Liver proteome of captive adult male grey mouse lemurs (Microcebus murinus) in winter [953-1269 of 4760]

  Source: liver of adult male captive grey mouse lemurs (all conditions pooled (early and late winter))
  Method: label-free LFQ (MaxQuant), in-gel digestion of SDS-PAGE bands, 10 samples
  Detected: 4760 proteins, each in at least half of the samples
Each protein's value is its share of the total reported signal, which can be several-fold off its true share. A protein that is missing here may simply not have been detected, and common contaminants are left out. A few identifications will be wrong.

Id	Protein name	Share (ppm)
XP_020145639.1	threonine--tRNA ligase, cytoplasmic isoform X1	100
XP_012646023.1	very-long-chain 3-oxoacyl-CoA reductase	100
XP_012596233.2	pre-mRNA-processing-splicing factor 8	100
XP_012619180.1	transmembrane emp24 domain-containing protein 7	100
XP_012608789.1	extended synaptotagmin-1	100
XP_012620049.1	tight junction protein ZO-1 isoform X8	100
XP_012594112.1	transcription factor BTF3	100
XP_012593876.1	eukaryotic translation initiation factor 4E	100
XP_012627019.1	inter-alpha-trypsin inhibitor heavy chain H1	100
XP_012644078.1	dynactin subunit 1 isoform X10	100
XP_012620867.1	eukaryotic translation initiation factor 3 subunit I isoform X1	100
XP_012604464.1	protein diaphanous homolog 1 isoform X2	100
XP_012597271.1	galectin-1	100
XP_012618363.1	ATP synthase subunit beta, mitochondrial	100
XP_012624488.1	sialic acid synthase	100
XP_012644300.1	26S protease regulatory subunit 6A	100
XP_012613012.1	carnitine O-palmitoyltransferase 1, liver isoform	100
XP_012624024.1	ubiquitin-fold modifier-conjugating enzyme 1	100
XP_012614630.1	peptidyl-prolyl cis-trans isomerase FKBP11 isoform X1	100
XP_012614957.1	succinate--CoA ligase	100
XP_012597220.1	hsc70-interacting protein	100
XP_012618818.2	alpha-tocopherol transfer protein	100
XP_012597379.1	histone H1.0	100
XP_012610471.1	small nuclear ribonucleoprotein-associated proteins B and B isoform X2	100
XP_012592378.1	AP-2 complex subunit mu isoform X2	100
XP_012634560.1	cystathionine beta-synthase isoform X1	100
XP_012612446.1	importin-5	100
XP_012619618.1	vitamin K epoxide reductase complex subunit 1 isoform X2	99
XP_012597683.1	protein ABHD11 isoform X1	99
XP_012620830.1	tyrosine--tRNA ligase, cytoplasmic	99
XP_012606519.1	vesicle-fusing ATPase isoform X2	99
XP_012607875.1	bile acyl-CoA synthetase	99
XP_012633284.1	prolyl-tRNA synthetase associated domain-containing protein 1	99
XP_012601693.1	mitochondrial enolase superfamily member 1 isoform X1	98
XP_012619527.1	ribosome maturation protein SBDS	98
XP_012646506.1	GSK3-beta interaction protein isoform X2	98
XP_012641407.1	UDP-glucuronosyltransferase 2A3 isoform X4	98
XP_012614495.1	actin-related protein 2/3 complex subunit 1A	98
XP_020136901.1	serine/threonine-protein phosphatase CPPED1 isoform X1	97
XP_012620399.1	actin-related protein 2 isoform X4	97
XP_012608367.1	nicotinate phosphoribosyltransferase	97
XP_020138833.1	cytochrome P450 2B4-like isoform X2	97
XP_012608852.1	obg-like ATPase 1 isoform X1	97
XP_012623885.1	ribosyldihydronicotinamide dehydrogenase [quinone] isoform X5	97
XP_012618285.2	transcription factor A, mitochondrial	97
XP_012623155.1	hepatoma-derived growth factor isoform X1	96
XP_012632032.1	thioredoxin reductase 2, mitochondrial isoform X2	96
XP_012639947.1	eukaryotic peptide chain release factor GTP-binding subunit ERF3A isoform X2	96
XP_012626292.1	NADH dehydrogenase [ubiquinone] 1 alpha subcomplex subunit 3	95
XP_012634535.1	pyridoxal kinase isoform X1	95
XP_012645106.1	fetuin-B	94
XP_012604301.1	heterogeneous nuclear ribonucleoprotein A0	94
XP_012630827.2	clusterin isoform X1	94
XP_012646258.1	40S ribosomal protein S28	93
XP_012616197.1	2-oxoisovalerate dehydrogenase subunit alpha, mitochondrial	93
XP_012621965.1	PDZ and LIM domain protein 1	93
XP_012627162.1	complement C5	93
XP_012630804.1	dihydropyrimidinase-related protein 2 isoform X2	93
XP_012633951.1	F-actin-capping protein subunit alpha-1	93
XP_012642228.1	116 kDa U5 small nuclear ribonucleoprotein component isoform X1	93
XP_012624584.1	2-oxoisovalerate dehydrogenase subunit beta, mitochondrial	92
XP_012605347.1	catenin delta-1 isoform X7	92
XP_012593983.1	40S ribosomal protein S4, X isoform-like isoform X1	92
XP_012612231.2	bifunctional purine biosynthesis protein PURH-like	92
XP_012606750.1	poly	92
XP_012606776.1	atypical kinase COQ8A, mitochondrial	92
XP_012640804.1	calcium-regulated heat-stable protein 1 isoform X1	92
XP_012592078.1	ectonucleotide pyrophosphatase/phosphodiesterase family member 1	92
XP_012642446.1	AP-2 complex subunit beta isoform X2	91
XP_012641419.1	UDP-glucuronosyltransferase 2B31-like isoform X1	91
XP_012642168.1	band 3 anion transport protein isoform X2	91
XP_012629127.1	transgelin	91
XP_012598696.1	ras-related protein Rab-5C	91
XP_012609657.1	nascent polypeptide-associated complex subunit alpha isoform X4	91
XP_012615579.1	protein scribble homolog isoform X6	90
XP_012594508.1	basic leucine zipper and W2 domain-containing protein 1 isoform X1	90
XP_012628241.1	tRNA-splicing ligase RtcB homolog	90
XP_012594595.1	60S ribosomal protein L39	90
XP_012617627.1	S-phase kinase-associated protein 1	90
XP_020139276.1	arginine--tRNA ligase, cytoplasmic	90
XP_012608865.1	metaxin-2 isoform X1	89
XP_012619478.1	14-3-3 protein eta	89
XP_012635521.1	lanosterol synthase	89
XP_020144398.1	aspartyl/asparaginyl beta-hydroxylase isoform X10	89
XP_012629285.1	methylglutaconyl-CoA hydratase, mitochondrial isoform X1	89
XP_012622591.1	adenylate kinase 4, mitochondrial isoform X1	89
XP_012625738.2	7-alpha-hydroxycholest-4-en-3-one 12-alpha-hydroxylase	88
XP_012616082.1	protein SEC13 homolog isoform X1	88
XP_012610929.1	la-related protein 1 isoform X3	88
XP_012644377.1	uncharacterized protein LOC105884734	88
XP_020137509.1	glycogen phosphorylase, brain form	87
XP_012627511.1	prostaglandin E synthase 2	87
XP_012624996.2	AP-2 complex subunit alpha-2	87
XP_012646418.1	glutamate--cysteine ligase regulatory subunit	87
XP_012601851.1	inverted formin-2 isoform X2	87
XP_012596576.1	complement factor B isoform X1	86
XP_012625195.1	60S ribosomal protein L36a-like	86
XP_012618050.1	sphingosine-1-phosphate lyase 1	86
XP_020145724.1	peroxisomal NADH pyrophosphatase NUDT12	86
XP_012598721.1	vacuolar protein-sorting-associated protein 25	86
XP_012634744.1	proteasome subunit beta type-6	86
XP_012613406.1	26S protease regulatory subunit 10B	86
XP_012644051.1	serine protease HTRA2, mitochondrial	86
XP_012617361.1	lysophosphatidic acid phosphatase type 6	85
XP_020138910.1	monoglyceride lipase isoform X2	85
XP_012621456.1	pyridoxine-5-phosphate oxidase isoform X1	85
XP_012642909.1	mycophenolic acid acyl-glucuronide esterase, mitochondrial	85
XP_012612503.1	tetratricopeptide repeat protein 38 isoform X1	85
XP_012647044.1	UDP-glucuronosyltransferase 1-3-like	85
XP_012643608.1	ras-related protein Rab-10	85
XP_012647046.1	UDP-glucuronosyltransferase 1-8-like	85
XP_012602728.1	26S protease regulatory subunit 8 isoform X1	84
XP_012617266.1	sodium/potassium-transporting ATPase subunit alpha-1	84
XP_012609230.1	protein canopy homolog 2	83
XP_020142889.1	T-complex protein 1 subunit alpha	83
XP_012644014.1	sorting nexin-2 isoform X2	83
XP_012599019.1	SUMO-conjugating enzyme UBC9	83
XP_012592348.1	tight junction protein ZO-2 isoform X5	83
XP_012616704.1	5-AMP-activated protein kinase subunit gamma-1 isoform X1	83
XP_012601142.1	E3 ubiquitin/ISG15 ligase TRIM25	82
XP_012638686.1	methylcrotonoyl-CoA carboxylase beta chain, mitochondrial	82
XP_012614173.1	serine beta-lactamase-like protein LACTB, mitochondrial isoform X1	82
XP_012627313.1	proteasome subunit beta type-7	82
XP_012613663.1	hydroxymethylglutaryl-CoA synthase, cytoplasmic	82
XP_020140016.1	isoleucine--tRNA ligase, mitochondrial	81
XP_012597394.1	phenylalanine--tRNA ligase beta subunit isoform X1	81
XP_012637627.1	transmembrane emp24 domain-containing protein 2 isoform X2	81
XP_012595792.1	integrin beta-1	81
XP_012600416.1	ragulator complex protein LAMTOR1	81
XP_020141164.1	quinone oxidoreductase-like, partial	81
XP_012632541.1	methionine--tRNA ligase, cytoplasmic isoform X2	80
XP_012630198.1	26S proteasome non-ATPase regulatory subunit 8	80
XP_012620313.1	exportin-1 isoform X1	80
XP_012634934.1	integrin alpha-V isoform X1	80
XP_012592236.1	UV excision repair protein RAD23 homolog B	79
XP_012641137.1	dehydrogenase/reductase SDR family member 7	79
XP_012619903.1	coatomer subunit zeta-1 isoform X1	79
XP_012645358.1	bifunctional purine biosynthesis protein PURH	79
XP_012643821.1	EH domain-containing protein 3	79
XP_012612093.1	malectin isoform X1	79
XP_012644698.1	dynamin-1-like protein isoform X7	79
XP_012611369.1	cleavage and polyadenylation specificity factor subunit 5 isoform X1	79
XP_012632087.1	transmembrane protein 256	79
XP_012633084.1	protein phosphatase 1A isoform X1	79
XP_012626721.1	aminomethyltransferase, mitochondrial isoform X1	79
XP_012601901.1	cysteine-rich protein 1	79
XP_020136818.1	protein flightless-1 homolog	79
XP_012612029.1	iron-sulfur cluster assembly enzyme ISCU, mitochondrial isoform X2	78
XP_012592281.1	protein NipSnap homolog 3A-like isoform X2	78
XP_012590954.1	lamin-B1	78
XP_012601859.1	eukaryotic translation initiation factor 5	78
XP_012600194.1	myotrophin	78
XP_020140679.1	E3 ubiquitin-protein ligase HUWE1 isoform X5	78
XP_012595862.1	integrin alpha-1	77
XP_012603913.2	nuclease-sensitive element-binding protein 1 isoform X2	77
XP_012613861.1	ras-related protein Rab-8A	77
XP_012619778.1	bolA-like protein 2	77
XP_012610225.1	glutathione synthetase isoform X1	77
XP_012634378.1	heterogeneous nuclear ribonucleoprotein F	77
XP_012620608.1	dimethylaniline monooxygenase	76
XP_012597273.1	probable ATP-dependent RNA helicase DDX17 isoform X2	76
XP_020139437.1	coatomer subunit epsilon	76
XP_012602755.1	26S proteasome non-ATPase regulatory subunit 12	76
XP_012608748.1	SH3 domain-binding glutamic acid-rich-like protein	76
XP_012638165.1	plastin-2	76
XP_020144689.1	aminopeptidase N	75
XP_012598099.1	carboxylesterase 3 isoform X5	75
XP_012628098.1	ADP-ribosylation factor-like protein 1	75
XP_012640946.1	N-acylneuraminate cytidylyltransferase	75
XP_012610275.1	inosine triphosphate pyrophosphatase	75
XP_012617124.1	far upstream element-binding protein 2 isoform X4	75
XP_012619354.1	splicing factor 3A subunit 1	75
XP_012646774.1	protein CutA isoform X1	74
XP_012608246.1	dolichyl-diphosphooligosaccharide--protein glycosyltransferase subunit DAD1	74
XP_012593856.1	ragulator complex protein LAMTOR3	74
XP_012616210.1	cytochrome P450 2B6-like isoform X1	74
XP_020139133.1	coatomer subunit gamma-1-like	74
XP_012613090.1	cysteine--tRNA ligase, cytoplasmic isoform X1	74
XP_012605624.1	glutamine--fructose-6-phosphate aminotransferase [isomerizing] 1 isoform X1	74
XP_012606878.1	ubiquinone biosynthesis protein COQ9, mitochondrial isoform X2	74
XP_020145409.1	sorcin	74
XP_012613482.1	galectin-3	74
XP_012641838.1	protein transport protein Sec24D	74
XP_012630176.1	eukaryotic translation initiation factor 3 subunit K isoform X2	73
XP_012612549.1	serum paraoxonase/lactonase 3	73
XP_012633302.1	reticulon-3 isoform X1	73
XP_012613136.1	splicing factor 3B subunit 2 isoform X1	73
XP_012639988.1	endothelial differentiation-related factor 1	73
XP_012612654.1	isocitrate dehydrogenase	73
XP_012592168.2	proteasome-associated protein ECM29 homolog isoform X3	73
XP_012634625.1	thioredoxin domain-containing protein 17	73
XP_012618006.1	serine/arginine-rich splicing factor 1 isoform X1	73
XP_012646732.1	40S ribosomal protein S27	73
XP_012615487.1	UPF0598 protein C8orf82 homolog	73
XP_012632154.1	stromal cell-derived factor 2-like protein 1 isoform X2	73
XP_012595196.1	MICOS complex subunit MIC19 isoform X2	72
XP_012599046.1	glycerol-3-phosphate phosphatase	72
XP_020139225.1	nuclear pore membrane glycoprotein 210 isoform X5	72
XP_012601616.1	vesicle-associated membrane protein-associated protein A isoform X2	72
XP_012592154.2	cathepsin L1-like	72
XP_012631968.1	proline dehydrogenase 1, mitochondrial isoform X1	72
XP_020140132.1	CDGSH iron-sulfur domain-containing protein 2	72
XP_012611470.1	GMP reductase 2	72
XP_012631283.1	deoxyribose-phosphate aldolase isoform X1	72
XP_012596125.1	vitronectin	72
XP_012630073.1	rRNA 2-O-methyltransferase fibrillarin	72
XP_012633275.1	reticulon-4 isoform X3	71
XP_012608216.1	DNA-(apurinic or apyrimidinic site) lyase	71
XP_012596484.1	large proline-rich protein BAG6 isoform X13	71
XP_012591161.1	26S proteasome non-ATPase regulatory subunit 14	71
XP_020144253.1	14-3-3 protein theta	71
XP_012612932.1	ras-related protein Rab-1B	71
XP_012641121.1	trans-3-hydroxy-L-proline dehydratase isoform X1	71
XP_012637463.1	surfeit locus protein 2	70
XP_012614983.1	ribosome-binding protein 1 isoform X4	70
XP_012634485.1	aminoacyl tRNA synthase complex-interacting multifunctional protein 1 isoform X1	70
XP_012642998.1	N-alpha-acetyltransferase 50 isoform X7	69
XP_012595217.1	latexin	69
XP_012607313.1	gamma-glutamylaminecyclotransferase isoform X1	69
XP_012644984.1	prothrombin	69
XP_012636657.1	synaptojanin-2-binding protein isoform X1	69
XP_012625907.1	vesicle-associated membrane protein-associated protein B/C isoform X2	69
XP_020138378.1	carbonic anhydrase 5A, mitochondrial	69
XP_012600968.1	thioredoxin-like protein 1 isoform X3	69
XP_012607429.1	ATP-dependent (S)-NAD(P)H-hydrate dehydratase isoform X2	69
XP_020139131.1	coatomer subunit gamma-1-like	69
XP_020143940.1	titin isoform X46	69
XP_012640774.1	phosphomannomutase 2 isoform X1	69
XP_012621142.1	ADP-sugar pyrophosphatase isoform X2	69
XP_012646068.1	interleukin enhancer-binding factor 3 isoform X3	68
XP_012621686.1	ethanolamine-phosphate phospho-lyase isoform X1	68
XP_012635893.1	uridine 5-monophosphate synthase	68
XP_012646875.1	lysophospholipase-like protein 1	68
XP_012625235.1	S-methyl-5-thioadenosine phosphorylase isoform X2	68
XP_012632625.1	CD166 antigen isoform X2	68
XP_020139744.1	enoyl-CoA hydratase domain-containing protein 3, mitochondrial	68
XP_012594629.2	SEC23-interacting protein isoform X1	68
XP_012602266.1	serine/arginine-rich splicing factor 3	67
XP_012619050.1	PDZ and LIM domain protein 5 isoform X3	67
XP_012612376.1	inorganic pyrophosphatase-like	67
XP_012613490.1	40S ribosomal protein S29	67
XP_012598371.1	maleylacetoacetate isomerase isoform X1	67
XP_012630597.1	xaa-Pro dipeptidase	67
XP_012593903.1	activated RNA polymerase II transcriptional coactivator p15	67
XP_012596410.1	LSM8 homolog, U6 small nuclear RNA associated	67
XP_012630933.1	phosphoribosylformylglycinamidine synthase isoform X1	67
XP_012617083.1	MICOS complex subunit MIC13	67
XP_012639462.1	importin-7 isoform X1	66
XP_020140853.1	26S proteasome non-ATPase regulatory subunit 6	66
XP_012601351.1	basigin isoform X2	66
XP_012646953.1	3(2),5-bisphosphate nucleotidase 1 isoform X3	66
XP_012618806.2	25-hydroxycholesterol 7-alpha-hydroxylase	66
XP_020144412.1	kininogen-1, partial	66
XP_012615965.1	parathymosin isoform X2	66
XP_020135878.1	transmembrane protein 14C	66
XP_020145599.1	28S ribosomal protein S36, mitochondrial	66
XP_012601550.1	myosin regulatory light chain 12B	66
XP_012609422.1	ubiquitin-conjugating enzyme E2 K isoform X2	66
XP_012621222.1	eukaryotic translation initiation factor 1	66
XP_012613112.1	src substrate cortactin isoform X2	66
XP_020143676.1	septin-2	66
XP_012605932.1	protein 4.1 isoform X9	65
XP_012624898.1	E3 UFM1-protein ligase 1	65
XP_012609879.1	AP-2 complex subunit alpha-1 isoform X2	65
XP_012626363.1	xaa-Pro aminopeptidase 1 isoform X2	65
XP_012601280.1	receptor expression-enhancing protein 6 isoform X1	65
XP_012627150.1	26S proteasome non-ATPase regulatory subunit 5 isoform X1	65
XP_012610673.1	protein-glutamine gamma-glutamyltransferase 2	65
XP_012602479.1	trifunctional purine biosynthetic protein adenosine-3	65
XP_012621864.2	cytochrome P450 2C18-like isoform X1	65
XP_012624490.1	acidic leucine-rich nuclear phosphoprotein 32 family member B	65
XP_012621933.1	cytochrome P450 2C19-like	64
XP_012618494.1	EF-hand domain-containing protein D2	64
XP_012621419.1	puromycin-sensitive aminopeptidase isoform X1	64
XP_012591513.1	5-demethoxyubiquinone hydroxylase, mitochondrial isoform X2	64
XP_012624819.1	thimet oligopeptidase isoform X1	64
XP_012640353.1	sorbin and SH3 domain-containing protein 2 isoform X16	64
XP_012624608.1	NADP-dependent malic enzyme	64
XP_012608283.1	ribonuclease 4 isoform X3	63
XP_012622144.1	eukaryotic translation initiation factor 3 subunit J	63
XP_012609737.1	aldehyde dehydrogenase family 16 member A1	63
XP_012600475.1	rho-related GTP-binding protein RhoG	63
XP_012632363.1	signal transducer and activator of transcription 1-alpha/beta	63
XP_020142140.1	L-lactate dehydrogenase A chain-like	63
XP_012620535.1	calcyclin-binding protein isoform X1	63
XP_020144293.1	protein LYRIC	63
XP_012640129.1	phosphorylase b kinase regulatory subunit alpha, liver isoform isoform X3	63
XP_012606048.1	trans-2-enoyl-CoA reductase, mitochondrial isoform X1	63
XP_012617129.1	ATP-dependent Clp protease proteolytic subunit, mitochondrial	63
XP_012592932.1	pre-mRNA-splicing factor ATP-dependent RNA helicase DHX15	63
XP_012637067.1	prothymosin alpha isoform X2	63
XP_012629476.1	alpha-synuclein	63
XP_012601225.1	cold-inducible RNA-binding protein isoform X3	63
XP_020143203.1	serine-threonine kinase receptor-associated protein	63
XP_012600146.1	WD repeat-containing protein 91 isoform X2	63
XP_012623049.1	cingulin isoform X1	62
XP_012612440.1	FERM, RhoGEF and pleckstrin domain-containing protein 1 isoform X1	62
XP_012635094.1	rRNA methyltransferase 1, mitochondrial	62
XP_012619552.2	coiled-coil-helix-coiled-coil-helix domain-containing protein 2	62
XP_012619560.1	phosphoserine phosphatase	62
XP_020138218.1	dnaJ homolog subfamily A member 2	62
XP_012618388.1	erlin-2 isoform X1	62
XP_012609227.1	ras suppressor protein 1	62
XP_012605962.1	acyl-protein thioesterase 2	62
XP_012607852.1	transcription intermediary factor 1-beta isoform X2	62
XP_012638959.1	kinesin-1 heavy chain	62
XP_012635929.1	protein disulfide-isomerase A5 isoform X2	62
XP_012624293.1	protein AMBP	62
XP_012642114.1	dual specificity protein phosphatase 3 isoform X1	61
XP_012635914.1	myosin light chain kinase, smooth muscle isoform X2	61
XP_012614513.1	cytochrome P450 3A8-like	61
XP_012646493.1	glutaredoxin-related protein 5, mitochondrial	61
XP_012605803.1	cysteine and glycine-rich protein 2	61
XP_012615091.1	sorting nexin-9 isoform X2	61
XP_012619629.1	3 beta-hydroxysteroid dehydrogenase type 7	61
XP_012631915.1	guanine nucleotide-binding protein G(I)/G(S)/G(T) subunit beta-1	61
XP_012626666.1	cAMP-dependent protein kinase type II-alpha regulatory subunit isoform X1	61